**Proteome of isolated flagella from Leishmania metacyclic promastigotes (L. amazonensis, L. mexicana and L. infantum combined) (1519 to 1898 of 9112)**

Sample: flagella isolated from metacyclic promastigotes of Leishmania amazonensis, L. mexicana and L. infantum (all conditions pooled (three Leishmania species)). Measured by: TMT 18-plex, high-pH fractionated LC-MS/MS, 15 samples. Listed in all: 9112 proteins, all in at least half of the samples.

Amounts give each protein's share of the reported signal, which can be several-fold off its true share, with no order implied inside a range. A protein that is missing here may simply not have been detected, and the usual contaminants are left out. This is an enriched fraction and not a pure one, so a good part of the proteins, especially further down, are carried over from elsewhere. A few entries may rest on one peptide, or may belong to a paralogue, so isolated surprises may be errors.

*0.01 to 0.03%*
* A0A068LE15 (ADP-ribosylation factor-like protein 1)
* A0A0R6XTW5 (Thiamine biosynthesis-like protein)
* A0A0R6YBQ6 (Putative glutamate 5-kinase)
* A0A5B8YYX6 (Glucose-6-phosphate isomerase)
* AAH (Adenine aminohydrolase) [E9AHV7]
* ATG4.1 (Cysteine protease) [A4I8K7]
* CGC20_0350 (Thioredoxin family protein) [A0A504XBF6]
* CGC20_0515 (Aldose 1-epimerase family protein) [A0A504XFK3]
* CGC20_0690 (Phosphatidylinositol-4-phosphate 5-Kinase family protein) [A0A504XK36]
* CGC20_11105 (BRE1 E3 ubiquitin ligase family protein) [A0A504YD63]
* CGC20_13215 (Proteasome regulatory non-ATP-ase subunit 2, putative) [A0A3Q8IEW8]
* CGC20_17280 (Putative GTPase activating protein for Arf family protein) [A0A504XRD2]
* CGC20_17310 (DHHC palmitoyltransferase family protein) [A0A504XQQ2]
* CGC20_17395 (Alba family protein) [A0A3Q8I9F4]
* CGC20_1745 (Hypothetical_protein_conserved) [A0A3Q8IH55]
* CGC20_17585 (Uncharacterized protein) [A0A504XVT3]
* CGC20_18080 (Hypothetical_protein_conserved) [A0A504XS71]
* CGC20_18575 (CCR4-NOT transcription complex subunit 11) [A0A504XS58]
* CGC20_18705 (ATP synthase delta (OSCP) subunit family protein) [A0A3Q8IS23]
* CGC20_19235 (Flagellum targeting protein kharon1, putative) [A0A3Q8IL75]
* CGC20_21740 (peptidylprolyl isomerase) [A0A504X728]
* CGC20_24020 (PITH domain family protein) [A0A504X5B5]
* CGC20_24150 (Dipeptidyl peptidase 3) [A0A504XW31]
* CGC20_26910 (ENTH domain family protein) [A0A504XKD6]
* CGC20_28025 (Nascent polypeptide-associated complex subunit beta) [A0A3S7XBD2]
* CGC20_28545 (ATP-dependent metallopeptidase HflB family protein) [A0A504XAX7]
* CGC20_29250 (Gem-associated protein 2) [A0A504X318]
* CGC20_29920 (NADH-cytochrome b5 reductase) [A0A504Y176]
* CGC20_29935 (ATP-dependent protease HslVU, ATPase subunit) [A0A504XWZ3]
* CGC20_30240 (ABC transporter family protein) [A0A504XVV3]
* CGC20_30630 (serine--tRNA ligase) [A0A3S5H6H8]
* CGC20_3320 (diphthine methyl ester synthase) [A0A3S7X4K3]
* CGC20_33795 (ethanolamine-phosphate cytidylyltransferase) [A0A504XFK1]
* CGC20_34465 (COP9 signalosome, subunit CSN8 family protein) [A0A504XHU7]
* CGC20_3570 (Amidohydrolase family protein) [A0A504X048]
* CGC20_36780 (Uncharacterized protein) [A0A504X077]
* CGC20_38425 (Hypothetical_protein_conserved) [A0A504XY10]
* CGC20_5005 (Glucosidase 2 subunit beta) [A0A504XU18]
* CGC20_6210 (Ankyrin repeats (3 copies) family protein) [A0A504X5L7]
* CGC20_7920 (Hypothetical_protein_conserved) [A0A3S7WQT5]
* CGC20_8275 (Protein kinase domain family protein) [A0A504X9V4]
* CGC20_8985 (Kinesin motor domain family protein) [A0A504WYT3]
* CGC21_0105 (Papain cysteine protease family protein) [A0A504XNW5]
* CGC21_1320 (EF-hand domain-containing protein) [A0A3S7WTM7]
* CGC21_14965 (VHS domain family protein) [E9BUP5]
* CGC21_16275 (Hypothetical_protein_conserved) [A0A3S7WYF1]
* CGC21_17265 (Acetyl-coenzyme A synthetase) [A0A504XW29]
* CGC21_19465 (Kinesin-like protein) [E9BE21]
* CGC21_19665 (Uncharacterized protein) [A0A504X5U7]
* CGC21_24100 (Leucine rich repeat family protein) [A0A504Y1S2]
* CGC21_24500 (ABC transporter family protein) [A0A504Y207]
* CGC21_25910 (ATP-dependent metallopeptidase HflB family protein) [A0A504WWC3]
* CGC21_26590 (Ubiquitin-related modifier 1 homolog) [A0A504WWC4]
* CGC21_28000 (Signal peptide peptidase family protein) [A0A504XXW8]
* CGC21_31720 (Uncharacterized protein) [A0A504WYZ9]
* CGC21_34115 (Temperature dependent protein affecting M2 dsRNA replication family protein) [A0A504XNB9]
* CGC21_35240 (Amastin surface glycofamily protein) [A0A3S7X381]
* CGC21_36265 (S-adenosylmethionine decarboxylase proenzyme) [A0A3Q8IEH8]
* CGC21_3670 (Elongation factor Tu C-terminal domain family protein) [A0A504XV11]
* CGC21_4995 (Kinesin motor domain family protein) [A0A504XJL4]
* CUR178_01962 (Ribose-phosphate pyrophosphokinase N-terminal domain-containing protein) [A0A836KEN8]
* CUR178_06927 (Small ribosomal subunit protein uS7 domain-containing protein) [A0A836GZ34]
* CYP12 (Putative cyclophilin 12) [A4HRE3]
* DRBD3 (RNA-binding protein, putative) [A0A088RI26]
* GSH1 (Glutamate--cysteine ligase) [A4HY37]
* ISCL (Inositol sphingolipid phospholipase C-like protein) [J7H0G2]
* KYNU (Kynureninase) [E9AYK4]
* LDBPK_050390 (Protein kinase, putative) [E9B8C9]
* LDBPK_101200 (PAB1-binding protein, putative) [E9BAG4]
* LDBPK_130800 (Leucine Rich repeat, putative) [E9BBF4]
* LDBPK_150610 (Flagellar associated protein) [E9BCA2]
* LDBPK_190090 (Fibrillarin, putative) [E9BE05]
* LDBPK_231250 (Uncharacterized protein) [E9BGD9]
* LDBPK_260120 (adenine phosphoribosyltransferase) [E9BI25]
* LDBPK_341880 (Ubiquitin-like protein) [A0A3Q8IFJ6]
* LDBPK_363000 (Hypothetical_protein_conserved) [A0A3S7XB21]
* LdCL_230010700 (Hypothetical_protein) [A0A3S7WXN3]
* LdCL_290031000 (Kinesin, putative) [A0A3S7X2P9]
* LdCL_320038000 (Leucine-rich repeat protein, putative) [A0A3Q8IDD1]
* LDHU3_08.0480 (WD_domain_G-beta_repeat_putative/Pfam:PF00400) [A0A6J8F7Q0]
* LDHU3_13.0460 (non-specific serine/threonine protein kinase) [A0A6J8F6S4]
* LDHU3_16.1770 (Dynein regulatory complex protein 10) [A0A6J8FC27]
* LDHU3_19.1390 (Hypothetical_protein_conserved) [A0A6J8FCK2]
* LDHU3_20.1410 (non-specific serine/threonine protein kinase) [A0A6J8FAE5]
* LDHU3_34.5940 (AAA+ ATPase domain-containing protein) [A0A6J8FRZ1]
* LDHU3_36.1870 (Cilia- and flagella-associated protein 36) [A0A6J8FNL8]
* LDHU3_36.5790 (IQ_calmodulin-binding_motif_containing_protein_pu tative/Pfam:PF00612) [A0A6J8FPB6]
* LDHU3_36.8010 (Nitroreductase_family_putative/Pfam:PF00881) [A0A6J8FPW6]
* LgM4147LRVhigh.21.01010.00020 (Putative cell division protein kinase 2,cdc2-related kinase) [A0A1E1IVZ9]
* LINF_010010500 (Hypothetical_protein_-_conserved) [A0A6L0WGS0]
* LINF_060013700 (Hypothetical_protein_-_conserved) [A0A6L0WI60]
* LINF_080013800 (non-specific serine/threonine protein kinase) [A0A6L0WTF5]
* LINF_110008800 (Hypothetical_protein_-_conserved) [A0A6L0WKT3]
* LINF_110011500 (Cytochrome_b5_-_putative) [A0A6L0WJU8]
* LINF_120006100 (Plus-3_domain/Zinc_finger_-_C3HC4_type_(RING_finger)_containing_protein_-_putative) [A0A6L0WKA3]
* LINF_150006600 (Protein_phosphatase_2C_-_putative) [A0A6L0WSF1]
* LINF_150010000 (Tb-292_membrane_associated_protein-like_protein) [A0A6L0WT36]
* LINF_160012300 (Eukaryotic_translation_initiation_factor_eIF2A_-_putative) [A0A6L0X3K0]
* LINF_190021700 (peptidylprolyl isomerase) [A0A6L0XC21]
* LINF_200008000 (E3_ubiquitin-protein_ligase_KCMF1_-_putative) [A0A6L0XGL4]
* LINF_200017000 (Cysteine_peptidase_-_Clan_CA_-_family_C2_-_putative) [A0A6L0XM35]
* LINF_200021400 (SNAP_protein_-_putative) [A0A6L0XHF2]
* LINF_220013200 (Hypothetical_protein_-_conserved) [A0A6L0XP11]
* LINF_230023900 (Hypothetical_protein_-_conserved) [A0A6L0XGX9]
* LINF_240028500 (Hypothetical_protein_-_conserved) [A0A6L0XGG7]
* LINF_240029300 (Dynein regulatory complex protein 12) [A0A6L0XR60]
* LINF_250005300 (Hypothetical_protein_-_conserved) [A0A6L0XHJ7]
* LINF_250005600 (Hypothetical_protein) [A0A6L0XQ07]
* LINF_250010700 (Hypothetical_protein_-_conserved) [A0A6L0XQ82]
* LINF_270033860 (oligopeptidase A) [A0A6L0XH97]
* LINF_280036500 (Hypothetical_protein_-_conserved) [A0A6L0XU54]
* LINF_290019000 (Carnitine/choline_acetyltransferase_-_putative) [A0A6L0XIR0]
* LINF_290023700 (MORN_repeat_-_putative) [A0A6L0XL30]
* LINF_300008700 (Mitogen-activated protein kinase) [A0A6L0XU91]
* LINF_310016800 (Biotin/lipoate_protein_ligase-like_protein) [A0A6L0XM69]
* LINF_310026900 (Hypothetical_protein_-_conserved) [A0A6L0XMI2]
* LINF_310035400 (Phosphatidylinositol-4-phosphate_5-kinase-like_protein) [A0A6L0XW95]
* LINF_310036800 (KH_domain/Domain_of_uncharacterized_function_(DUF 1771)/Smr_domain_containing_protein_-_putative) [A0A6L0XL06]
* LINF_310038500 (Acetyl-CoA_carboxylase_-_putative) [A0A6L0XX54]
* LINF_310040700 (non-specific serine/threonine protein kinase) [A0A6L0XXI5]
* LINF_320017200 (Hypothetical_protein_-_conserved) [A0A6L0XLH1]
* LINF_320018500 (RNA_polymerase-like_protein_-_putative) [A0A6L0XXH2]
* LINF_350047400 (Protein_of_uncharacterized_function_(DUF2009)_-_p utative) [A0A6L0XR14]
* LINJ_01_0410 (Uncharacterized protein) [A4HRG2]
* LINJ_01_0430 (40S ribosomal protein S7) [A4HRG4]
* LINJ_02_0680 (ATP-dependent Clp protease subunit, heat shock protein 78 (HSP78)) [A0A381MP32]
* LINJ_07_0240 (Methionine synthase) [A4HT60]
* LINJ_08_0390 (Uncharacterized protein) [E9AG78]
* LINJ_09_0340 (Uncharacterized protein) [A4HTV0]
* LINJ_11_0940 (Uncharacterized protein) [A4HV03]
* LINJ_13_0720 (Uncharacterized protein) [A4HVL1]
* LINJ_14_0210 (CCDC113/CCDC96 coiled-coil domain-containing protein) [A4HVW3]
* LINJ_14_0680 (Elongation of fatty acids protein) [A4HW09]
* LINJ_14_1050 (ADP/ATP translocase) [A4HW41]
* LINJ_18_0150 (protein-serine/threonine phosphatase) [A4HXP1]
* LINJ_19_0340 (Uncharacterized protein) [A4HY56]
* LINJ_21_1510 (Uncharacterized protein) [A4HZC4]
* LINJ_26_0360 (Uncharacterized protein) [A4I1X3]
* LINJ_26_1550 (Putative thimet oligopeptidase) [A4I291]
* LINJ_27_0540 (Uncharacterized protein) [E9AHE0]
* LINJ_27_2230 (Uncharacterized protein) [A4I327]
* LINJ_27_2570 (Uncharacterized protein) [E9AHC6]
* LINJ_28_3120 (Uncharacterized protein) [A4I424]
* LINJ_31_0950 (Putative sodium stibogluconate resistance protein) [A4I6L8]
* LINJ_32_0690 (Putative centrin) [A4I7L6]
* LINJ_32_1380 (Uncharacterized protein) [A4I7U9]
* LINJ_32_1430 (Uncharacterized protein) [A4I7V2]
* LINJ_32_2410 (Uncharacterized protein) [A4I849]
* LINJ_33_3240 (Uncharacterized protein) [A4I9F0]
* LINJ_34_4180 (Cell differentiation protein-like protein) [A4IAK7]
* LINJ_34_4250 (Uncharacterized protein) [A4IAJ9]
* LINJ_35_1490 (Arginase) [A4IB49]
* LINJ_35_3170 (Uncharacterized protein) [A4IBK3]
* LINJ_35_3840 (Putative 60S ribosomal protein L23) [A0A381MV60]
* LINJ_35_5280 (Putative GTP-binding protein) [A4IC49]
* LINJ_36_0530 (Putative DNAJ domain protein) [A4ICT7]
* LINJ_36_5010 (Uncharacterized protein) [A4IDQ6]
* LINJ_36_5680 (UBX domain-containing protein 11) [A4IDV8]
* LMJF_05_1200 (Putative prefoldin subunit) [Q4QJ82]
* LMJF_06_0370 (glutamine synthetase) [Q4QJ42]
* LMJF_21_1760 (Putative centromere/microtubule binding protein cbf5) [Q4QC07]
* LMJF_27_1850 (Paraflagellar rod protein-like protein) [E9ADG3]
* LMJF_29_1000 (Uncharacterized protein) [E9ADV8]
* LMJF_31_2020 (Succinyl-diaminopimelate desuccinylase-like protein) [Q4Q660]
* LMJF_33_2740 (Eukaryotic translation initiation factor 5B) [Q4Q3R1]
* LMJF_34_2700 (RRM domain-containing protein) [Q4Q2S5]
* LMJF_36_0940 (Putative 40S ribosomal protein S18) [Q4Q1Y2]
* LMJF_36_3950 (Uncharacterized protein) [Q4Q120]
* LMJF_36_6730 (EF-hand domain-containing protein) [Q4Q082]
* LMXM_01_0480 (Beta eliminating lyase,putative) [E9AJD5]
* LMXM_01_0540 (Uncharacterized protein) [E9AJE1]
* LMXM_02_0370 (Proteasome regulatory non-ATPase subunit 6,putative) [E9AJK0]
* LMXM_02_0570 (Protein kinase domain-containing protein) [E9AJL9]
* LMXM_03_0600 (Putative arginine N-methyltransferase) [E9AJU3]
* LMXM_03_0980 (Elongation initiation factor 2 alpha subunit,putative) [E9AJY2]
* LMXM_04_0280 (Putative adenosine monophosphate deaminase) [E9AK10]
* LMXM_04_0990 (Histone chaperone domain-containing protein) [E9AK81]
* LMXM_04_1050 (Acyltransferase-like protein, copy 2) [E9AK86]
* LMXM_06_0620 (Damage-control phosphatase ARMT1-like metal-binding domain-containing protein) [E9AKU1]
* LMXM_06_0800 (Uncharacterized protein) [E9AKV8]
* LMXM_07_0220 (Uncharacterized protein) [E9AL32]
* LMXM_07_1000 (RNA binding protein-like protein) [E9ALB7]
* LMXM_08_29_0220 (Protein transport protein Sec24A) [E9AM57]
* LMXM_08_29_0290 (C2HC/C3H-type domain-containing protein) [E9AM49]
* LMXM_08_29_0660 (Putative flagellar radial spoke protein-like) [E9AM12]
* LMXM_08_29_1070 (Putative ribosomal protein L1a) [E9ALW5]
* LMXM_08_29_1240 (Uncharacterized protein) [E9ALU9]
* LMXM_08_29_1500 (Nodulin-like domain-containing protein) [E9ALS3]
* LMXM_08_29_2020 (Putative serine/threonine protein kinase) [E9ALM1]
* LMXM_08_29_2190 (Uncharacterized protein) [E9ALK4]
* LMXM_08_29_2240 (Aminopeptidase) [E9ALJ9]
* LMXM_08_29_2630 (SAM domain-containing protein) [E9ALG1]
* LMXM_08_29_2810 (Uncharacterized protein) [E9ALE3]
* LMXM_09_0210 (Cilia-and flagella-associated protein 96) [E9AMM0]
* LMXM_09_0340 (CHASE domain-containing protein) [E9AMN3]
* LMXM_09_0530 (Putative leucine-rich repeat protein) [E9AMQ4]
* LMXM_09_0560 (Phosphoglycerate mutase family protein) [E9AMQ7]
* LMXM_09_0670 (Putative prefoldin subunit 2) [E9AMR8]
* LMXM_09_0890 (Phospholipid transporting ATPase-like protein,putative) [E9AMU0]
* LMXM_09_1140 (PITH domain-containing protein) [E9AMW5]
* LMXM_09_1290 (Uncharacterized protein) [E9AMY0]
* LMXM_10_0620 (Uncharacterized protein) [E9AN72]
* LMXM_10_0780 (Uncharacterized protein) [E9AN88]
* LMXM_10_1230 (Glycosyl hydrolase-like protein) [E9AND7]
* LMXM_11_0070 (GRIP domain-containing protein) [E9ANF3]
* LMXM_11_0480 (mRNA (guanine-N(7))-methyltransferase) [E9ANJ4]
* LMXM_11_0880 (START domain-containing protein) [E9ANN2]
* LMXM_11_1130 (Large ribosomal subunit protein eL28) [E8NHE3]
* LMXM_11_1310 (Uncharacterized protein) [E9ANR8]
* LMXM_12_0390 (NAD(P)-binding domain-containing protein) [E9ANW6]
* LMXM_13_0110 (SURF1-like protein) [E9AP45]
* LMXM_13_0450 (DNA/RNA-binding protein Alba-like domain-containing protein) [E9AP69]
* LMXM_13_0830 (Uncharacterized protein) [E9APA7]
* LMXM_13_0880 (C3H1-type domain-containing protein) [E9APB2]
* LMXM_13_1560 (Putative ras-family member, GTP-binding protein) [E9API0]
* LMXM_14_0900 (Protein phosphatase 2C-like protein) [E9APT5]
* LMXM_14_1160 (phosphopyruvate hydratase) [E9APW3]
* LMXM_16_0290 (Putative proteasome 26S non-ATPase subunit 9) [E9AQI6]
* LMXM_16_1180 (Coatomer subunit delta) [E9AQS9]
* LMXM_16_1660 (Clu domain-containing protein) [E9AQX9]
* LMXM_17_0150 (Cilia- and flagella-associated protein 206) [E9AQZ0]
* LMXM_17_0200 (adenylate cyclase) [E9ARD7]
* LMXM_18_0010 (Kinetoplast polyadenylation/uridylation factor 1) [E9ARD8]
* LMXM_18_1290 (Mitochondrial carrier protein) [E9ARR3]
* LMXM_19_0090 (J domain-containing protein) [E9ARW0]
* LMXM_19_0300 (Putative RNA binding protein) [E9ARY1]
* LMXM_19_1290 (Band 7 domain-containing protein) [E9AS80]
* LMXM_20_0240 (Transmembrane protein) [E9AUG4]
* LMXM_20_1640 (Phosphatase-like protein) [E9AUU5]
* LMXM_21_0060 (Uncharacterized protein) [E9AUX2]
* LMXM_21_0470 (Vacuolar protein sorting-associated protein 35) [E9AV14]
* LMXM_21_0845 (Hypoxanthine phosphoribosyltransferase) [E9AV58]
* LMXM_21_1040 (Putative kinesin) [E9AV88]
* LMXM_21_1670 (26S proteasome non-ATPase regulatory subunit 5) [E9AVG2]
* LMXM_22_0140 (BAG domain-containing protein) [E9AVJ8]
* LMXM_22_0470 (tRNA-binding domain-containing protein) [E9AVN0]
* LMXM_22_1290 (Ribonucleoside-diphosphate reductase small chain,putative) [E9AVW1]
* LMXM_22_1360 (Putative farnesyl pyrophosphate synthase) [E9AVW8]
* LMXM_22_1430 (peptidylprolyl isomerase) [E9AVX5]
* LMXM_23_0370 (Cytochrome c oxidase subunit 10) [E9AW41]
* LMXM_23_0390 (Uncharacterized protein) [E9AW43]
* LMXM_23_0560 (Kinesin-like protein) [E9AW71]
* LMXM_23_1680 (Paladin) [E9AWG5]
* LMXM_24_0080 (RING-type domain-containing protein) [E9AWJ8]
* LMXM_24_0150 (Glycosomal membrane like protein) [E9AWK4]
* LMXM_24_0490 (U2A'/phosphoprotein 32 family A C-terminal domain-containing protein) [E9AWN9]
* LMXM_24_0940 (Archaic Translocase of outer membrane 14 kDa subunit) [E9AWT5]
* LMXM_24_1600 (Uncharacterized protein) [E9AX05]
* LMXM_24_1900 (Uncharacterized protein) [E9AX35]
* LMXM_24_2310 (Dynein regulatory complex protein 12) [E9AX77]
* LMXM_24_2330 (Uncharacterized protein) [E9AX79]
* LMXM_25_0600 (Uncharacterized protein) [E9AXD7]
* LMXM_25_1130 (Putative cytochrome c oxidase VII) [E9AXJ2]
* LMXM_25_1310 (Uncharacterized protein) [E9AXK9]
* LMXM_25_1710 (Pyruvate dehydrogenase E1 component subunit beta) [E9AXQ3]
* LMXM_26_0320 (C-1-tetrahydrofolate synthase, cytoplasmic,putative) [E9AY14]
* LMXM_26_0800 (Glutathione peroxidase) [E9AY59]
* LMXM_26_0940 (J domain-containing protein) [E9AY72]
* LMXM_26_1220 (Leucine-rich repeat protein (LRRP)) [E9AYA1]
* LMXM_26_1790 (HEAT repeat-containing protein 1) [E9AYF9]
* LMXM_27_0040 (CAAX prenyl protease) [E9AYQ6]
* LMXM_27_0190 (Putative proteasome alpha 7 subunit) [E9AYS1]
* LMXM_27_0420 (Ribokinase) [E9AYU4]
* LMXM_27_0610 (Trichohyalin-plectin-homology domain-containing protein) [E9AYW2]
* LMXM_27_0690 (Uncharacterized protein) [E9AYX0]
* LMXM_27_0860 (Uncharacterized protein) [E9AYY8]
* LMXM_27_1480 (Cyclic nucleotide-binding domain-containing protein) [E9AZ52]
* LMXM_27_1680 (NTF2 domain-containing protein) [E9AZ71]
* LMXM_27_2020 (D-lactate dehydrogenase (cytochrome)) [E9AZA6]
* LMXM_28_0110 (Proteasome subunit beta) [E9AZH2]
* LMXM_28_0380 (Saccharopine dehydrogenase NADP binding domain-containing protein) [E9AZJ9]
* LMXM_28_0740 (Uncharacterized protein) [E9AZN6]
* LMXM_28_0890 (Ribonucleoside-diphosphate reductase) [E9AZQ5]
* LMXM_28_1060 (Uncharacterized protein) [E9AZS3]
* LMXM_28_1180 (Uncharacterized protein) [E9AZT7]
* LMXM_28_1370 (Putative haloacid dehalogenase-like hydrolase) [E9AZV6]
* LMXM_28_1570 (Putative hydrolase, alpha/beta fold family) [E9AZX7]
* LMXM_28_2260 (Putative glycosomal membrane protein) [E9B047]
* LMXM_28_2670 (Serine/threonine-protein phosphatase) [E9B090]
* LMXM_28_2830 (Uncharacterized protein) [E9B0A5]
* LMXM_28_2890 (Uncharacterized protein) [E9B0B1]
* LMXM_28_2910 (Glutamate dehydrogenase) [E9B0B3]
* LMXM_29_0380 (Putative phosphatase 2C) [E9B0G2]
* LMXM_29_0560 (Uncharacterized protein) [E9B0I1]
* LMXM_29_1010 (Putative ubiquitin fusion degradation protein 2) [E9B0N0]
* LMXM_29_1760 (TOG domain-containing protein) [E9B0U8]
* LMXM_29_2070 (NFACT RNA-binding domain-containing protein) [E9B0Y0]
* LMXM_29_2990 (DUF2817 domain-containing protein) [E9B171]
* LMXM_29_3390 (Putative CAS/CSE/importin domain protein) [E9B1B4]
* LMXM_29_3680 (Uncharacterized protein) [E9B1E2]
* LMXM_30_0160 (DNA-directed RNA polymerase subunit beta) [E9B1G4]
* LMXM_30_0700 (Putative ATP-dependent zinc metallopeptidase) [E9B1M1]
* LMXM_30_0780 (Putative c2 domain protein) [E9B1N0]
* LMXM_30_1140 (Putative monoglyceride lipase) [E9B1R1]
* LMXM_30_1220 (H(+)-exporting diphosphatase) [E9B1S0]
* LMXM_30_2050 (CRAL-TRIO domain-containing protein) [E9B204]
* LMXM_30_3110 (200 kDa antigen p200) [E9B2B1]
* LMXM_30_3130 (Methylcrotonoyl-coa carboxylase biotinylated subunitprotein-like protein) [E9B2B3]
* LMXM_31_0470 (Leucine-rich repeat protein) [E9B2G8]
* LMXM_31_0600 (Death domain-containing protein) [E9B2I3]
* LMXM_31_0830 (PWWP domain-containing protein) [E9B2K7]
* LMXM_31_0890 (ethanolamine-phosphate cytidylyltransferase) [E9B2L3]
* LMXM_31_1000 (T-complex protein 1 subunit epsilon) [E9B2M5]
* LMXM_31_1840 (Putative rab11B GTPase) [E9B2W1]
* LMXM_31_2610 (MYND-type domain-containing protein) [E9B340]
* LMXM_31_3140 (glutamate-5-semialdehyde dehydrogenase) [E9B397]
* LMXM_31_3230 (Cytoplasmic dynein 2 light intermediate chain 1) [E9B3A6]
* LMXM_31_3970 (Cyclic nucleotide-binding protein-like protein) [E9B3H5]
* LMXM_32_0070 (Centrosomal protein CEP104 N-terminal domain-containing protein) [E9B3I4]
* LMXM_32_0110 (Uncharacterized protein) [E9B3I8]
* LMXM_32_0200 (Putative zinc carboxypeptidase) [E9B3J8]
* LMXM_32_0310 (Putative ATP-binding cassette protein) [E9B3L1]
* LMXM_32_0910 (Uncharacterized protein) [E9B3S3]
* LMXM_32_1610 (Putative peptidase M20/M25/M40) [E9B3Z8]
* LMXM_32_1620 (TOG domain-containing protein) [E9B3Z9]
* LMXM_32_2350 (TBC1 domain family member 23) [E9B474]
* LMXM_32_2440 (Kinesin) [E9B483]
* LMXM_32_2800 (Uncharacterized protein) [E9B4C0]
* LMXM_32_3170 (Uncharacterized protein) [E9B4F6]
* LMXM_33_0230 (IFT81 calponin homology domain-containing protein) [E9B4J1]
* LMXM_33_0380 (Uncharacterized protein) [E9B4K6]
* LMXM_33_0490 (Putative importin beta-1 subunit) [E9B4L7]
* LMXM_33_0540 (Gamma-soluble NSF attachment protein) [E9B4M3]
* LMXM_33_1050 (SET domain-containing protein) [E9B4S7]
* LMXM_33_1230 (Adenylate cyclase) [E9B4U6]
* LMXM_33_1415 (D-isomer specific 2-hydroxyacid dehydrogenase-like protein) [E9B4W6]
* LMXM_33_2020 (Regulator of chromosome condensation) [E9B4Y7]
* LMXM_33_2030 (IQ calmodulin-binding motif family protein) [E9B4Y8]
* LMXM_33_2200 (Thioredoxin domain-containing protein) [E9B506]
* LMXM_33_2220 (Endonuclease/exonuclease/phosphatase domain-containing protein) [E9B508]
* LMXM_33_2420 (Alpha-1,3/1,6-mannosyltransferase ALG2) [E9B528]
* LMXM_33_3160 (Uncharacterized protein) [E9B5A5]
* LMXM_33_3430 (Cleavage and polyadenylation specificity factor,putative) [E9B5D2]
* LMXM_33_3440 (DNA topoisomerase I) [E9B5D3]
* LMXM_33_3560 (Uncharacterized protein) [E9B5E5]
* LMXM_33_3710 (Uncharacterized protein) [E9B5G2]
* LMXM_33_4060 (Ubiquitin carboxyl-terminal hydrolase) [E9B5K1]
* LMXM_34_0350 (Uncharacterized protein) [E9B5S3]
* LMXM_34_0430 (Sperm-tail PG-rich repeat) [E9B5S9]
* LMXM_34_1120 (Uncharacterized protein) [E9B5Z1]
* LMXM_34_1210 (ARMET C-terminal domain-containing protein) [E9B600]
* LMXM_34_1320 (Uncharacterized protein) [E9B611]
* LMXM_34_2900 (Uncharacterized protein) [E9B6G9]
* LMXM_34_2980 (Putative chaperone protein DNAj) [E9B6H7]
* LMXM_34_3980 (4E-interacting protein) [E9B6S6]
* LMXM_34_4550 (SET domain-containing protein) [E9B6Y4]
* LMXM_34_4710 (Uncharacterized protein) [E9B700]
* LMXM_34_4860 (Archaic translocase outer mitochondrial membrane 40) [E9B714]
* LMXM_34_4930 (Putative tubulin tyrosine ligase) [E9B720]
* LMXM_34_5070 (EF-hand domain-containing protein) [E9B733]
* LMXM_34_5080 (Uncharacterized protein) [E9B734]
* LMXM_36_0620 (Mitochondrial ATP synthase epsilon chain) [E9ASI2]
* LMXM_36_0740 (C3H1-type domain-containing protein) [E9ASJ4]
* LMXM_36_1160 (Memo-like protein) [E9ASN6]
* LMXM_36_1960 (Phosphomannomutase) [E9ASX1]
* LMXM_36_2150 (Putative COP-coated vesicle membrane protein erv25) [E9ASZ2]
* LMXM_36_2420 (Dipeptidyl-peptidase 8-like serine peptidase,putative) [E9AT19]
* LMXM_36_3310 (Putative actin-like protein) [E9ATB0]
* LMXM_36_3570 (Putative signal recognition particle receptor like protein) [E9ATD6]
* LMXM_36_3970 (Uncharacterized protein) [E9ATH9]
* LMXM_36_4520 (Uncharacterized protein) [E9ATN6]
* LMXM_36_5360 (2-methoxy-6-polyprenyl-1,4-benzoquinol methylase, mitochondrial) [E9ATX0]
* LMXM_36_5380 (Putative NADH dehydrogenase) [E9ATX3]
* LMXM_36_5940 (A distinct subfamily of CDD/CDA-like deaminases protein) [E9AU29]
* LMXM_36_6100 (CCR4-NOT transcription complex subunit 10) [E9AU45]
* LMXM_36_6680 (Coiled-coil domain-containing protein 153) [E9AUA4]
* LSCM4_04122 (Calpain catalytic domain-containing protein) [A0A836HET3]
* LtaPh_1315100 (Dynein heavy chain, putative) [A0A640KBF2]
* LtaPh_2117521 (40S ribosomal protein S11, putative) [A0A640KFD1]
* LtaPh_2616700 (40S ribosomal protein S33, putative) [A0A640KPK0]
* LtaPh_3631451 (rRNA 2'-O-methyltransferase fibrillarin) [A0A640KVI5]
* me (Cytosolic NADP-malic enzyme) [B7SP15]
* mkk (mitogen-activated protein kinase kinase) [Q9U1G1]
* O15828 (Surface membrane protein GP46)
* PAPLE22 (Reticulon-like protein) [Q9NJS2]
* pgd (phosphogluconate dehydrogenase (NADP(+)-dependent, decarboxylating)) [L7UWN2]
* PRODH (Proline dehydrogenase) [F8SMB7]
* Q4VKK8 (thioredoxin-dependent peroxiredoxin)
* Q5QHV5 (Rbp38p)
* TDPX (Glutathione peroxidase) [Q4Q9B4]